## PF3D7_1353800 (Proteasome subunit alpha type), Plasmodium falciparum [Q8IDG3]

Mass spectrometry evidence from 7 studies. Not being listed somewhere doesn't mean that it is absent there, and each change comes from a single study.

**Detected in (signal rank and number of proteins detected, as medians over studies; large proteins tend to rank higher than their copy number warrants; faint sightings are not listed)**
  asexual blood stage (Plasmodium falciparum with Homo sapiens) [no. 200 of 5900 (1 study)]
  cultured cells [no. 360 of 3800 (2 studies, 300 to 420)]
  stage V gametocytes [no. 300 of 2300 (1 study)]
  cultured cells (Plasmodium falciparum with Homo sapiens) [no. 520 of 2600 (1 study)]
  gametocytes [no. 820 of 4300 (1 study)]

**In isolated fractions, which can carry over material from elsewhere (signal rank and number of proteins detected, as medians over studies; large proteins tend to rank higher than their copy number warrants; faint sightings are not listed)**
  gametocytes, 25-35% sucrose fraction [no. 410 of 1600 (1 study)]
  gametocytes, 45-60% sucrose fraction [no. 500 of 1700 (1 study)]

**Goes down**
  Plasmodium falciparum parasites in cultured human red blood cells, whole cell lysate; GID2 knockout vs wild type: 1.7-fold (n=5)

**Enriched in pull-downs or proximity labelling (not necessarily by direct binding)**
  anti-HA immunoprecipitates from Plasmodium falciparum DiCre clone II3 parasites in human erythrocytes at 16 h post-invasion; PfAP2-P-3HA pull-down vs control pull-down: quantified only in PfAP2-P-3HA IP (n=3)